Rhot1, Mitochondrial Rho GTPase, Rattus norvegicus

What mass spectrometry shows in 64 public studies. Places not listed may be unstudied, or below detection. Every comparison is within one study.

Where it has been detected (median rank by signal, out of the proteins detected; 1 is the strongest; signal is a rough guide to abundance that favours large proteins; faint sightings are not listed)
cerebellum molecular layer [rank 620 of 5100 (1 study)]
cerebellar white matter [rank 650 of 4900 (1 study)]
biotube graft [rank 540 of 1600 (1 study)]
oligodendrocyte precursor cells [rank 860 of 3400 (1 study)]
Sertoli cells [rank 1000 of 4400 (1 study)]
left atrium [rank 1200 of 5600 (1 study)]
right atrium [rank 1300 of 5700 (1 study)]
spermatocytes [rank 1100 of 4300 (1 study)]
frontal cortex [rank 1400 of 5800 (2 studies, 1200 to 1600)]
left ventricle [rank 1400 of 5400 (1 study)]
medial amygdala [rank 1300 of 4500 (1 study)]
cerebral cortex [rank 1200 of 3900 (1 study)]
spermatids [rank 1200 of 4200 (1 study)]
nucleus accumbens [rank 1500 of 5900 (2 studies, 950 to 2000)]
atrial cardiomyocytes [rank 1300 of 4400 (1 study)]
prostate [rank 1300 of 3900 (1 study)]
heart [rank 1200 of 3200 (6 studies, 940 to 1500)]
right ventricle [rank 1500 of 5300 (1 study)]
hippocampus [rank 1500 of 4600 (8 studies, middle half 1400 to 1700)]
INS-1E cells [rank 1700 of 6300 (2 studies, 1700 to 1800)]
kidney [rank 1800 of 6500 (2 studies, 1700 to 1800)]
trigeminal ganglion [rank 1600 of 4800 (1 study)]
neurointermediate lobe of pituitary [rank 1900 of 7400 (2 studies, 1800 to 2100)]
heart left ventricle [rank 1300 of 3300 (4 studies, 1000 to 2300)]
spinal dorsal horn [rank 960 of 1700 (1 study)]
liver [rank 1400 of 3700 (5 studies, 1300 to 2300)]
neocortex [rank 1400 of 3300 (1 study)]
cortical neurons [rank 1700 of 4700 (1 study)]
spinal cord [rank 2000 of 6200 (3 studies, 1300 to 2500)]
brain [rank 1500 of 3300 (5 studies, 1100 to 1900)]
primitive heart tube [rank 2300 of 7100 (1 study)]
cultured neuronal cells [rank 2300 of 6300 (1 study)]
INS-1 cells [rank 2100 of 5000 (1 study)]
heart primordium [rank 2700 of 7200 (1 study)]
cardiomyocyte-neuron co-culture [rank 1600 of 2500 (1 study)]
testis [rank 2200 of 4400 (2 studies, 2000 to 2300)]
medial prefrontal cortex [rank 2300 of 4500 (1 study)]
astrocytes [rank 2100 of 3700 (1 study)]
submandibular gland [rank 2400 of 4700 (1 study)]
cardiomyocytes [rank 2400 of 4000 (3 studies, 1600 to 2600)]
lung [rank 2900 of 5100 (1 study)]
RCS cells [rank 2300 of 3400 (1 study)]
bone marrow mesenchymal stromal cells [rank 3600 of 7300 (1 study)]

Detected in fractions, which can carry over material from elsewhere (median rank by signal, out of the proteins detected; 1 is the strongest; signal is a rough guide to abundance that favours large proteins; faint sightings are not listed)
INS-1E cells, membranes [rank 840 of 9300 (1 study)]
L6 myoblasts, membranes [rank 690 of 6200 (1 study)]
INS-1E cells, nucleus [rank 960 of 9300 (1 study)]
frontal cortex, synaptosomes [rank 1000 of 6700 (1 study)]

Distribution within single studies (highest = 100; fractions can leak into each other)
kidney 100, testis 68, lung 47, skeletal muscle 37
fractions of INS-1E cells: nucleus 100, membranes 83, whole 35, cytoplasm 1

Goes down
Tbx18 transduction vs GFP transduction, in neonatal rat ventricular myocytes in culture: 1.4× (n=5)

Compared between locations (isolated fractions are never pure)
brain vs liver, in Rattus norvegicus: quantified only in brain (n=3)
cardiac fibroblasts vs cardiomyocytes, in Rattus norvegicus: 2.1× lower (n=3)
cytoplasm vs total lysate, in Rattus norvegicus INS-1E cells: 79× lower (n=3)
membrane fraction vs total lysate, in Rattus norvegicus INS-1E cells: 2× higher (n=3)
nucleus vs total lysate, in Rattus norvegicus INS-1E cells: 2.8× higher (n=3)
lung vs kidney, in Rattus norvegicus: 2.3× lower (n=4)
leg muscle vs kidney, in Rattus norvegicus: 2.4× lower (n=4)